Title: Drosophila melanogaster Rbp9, RNA-binding protein 9, isoform J

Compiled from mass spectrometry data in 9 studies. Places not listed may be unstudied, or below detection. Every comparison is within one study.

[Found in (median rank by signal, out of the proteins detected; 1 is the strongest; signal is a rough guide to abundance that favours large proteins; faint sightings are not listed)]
* head | #1200 of 5300 (3 studies, 1100 to 2100)
* larva | #2200 of 5100 (2 studies, 1000 to 3400)
* testis | #2900 of 5700 (1 study)
* prepupa | #3400 of 6900 (1 study)

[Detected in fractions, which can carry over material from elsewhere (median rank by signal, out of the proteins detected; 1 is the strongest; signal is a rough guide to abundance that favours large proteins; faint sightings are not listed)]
* brain, mitochondria | #400 of 2000 (1 study)

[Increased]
* indirect flight muscles of adult Drosophila melanogaster; salm knockdown vs wild type: 1.5x (n=2)

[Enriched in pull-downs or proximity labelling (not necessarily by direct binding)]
* DNA pull-downs of in vitro assembled chromatin from Drosophila melanogaster embryo extract incubated with adult head nuclear extract; meta-loop anchor L34_A39 DNA vs control DNA pull-down: 2x (n=3)